== Bos taurus EIF2B5, Eukaryotic translation initiation factor 2B subunit epsilon ==

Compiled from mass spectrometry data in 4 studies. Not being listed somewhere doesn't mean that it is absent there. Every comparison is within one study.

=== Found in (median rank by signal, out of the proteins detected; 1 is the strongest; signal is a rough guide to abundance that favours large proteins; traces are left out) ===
submandibular gland | rank 1200 of 3100 (1 study)
granulosa cells | rank 1800 of 4100 (1 study)
MDBK cells (Bos taurus with Caprine alphaherpesvirus 1) | rank 1900 of 3100 (1 study)
MDBK cells | rank 1900 of 3100 (1 study)
kidney | rank 2900 of 5200 (1 study)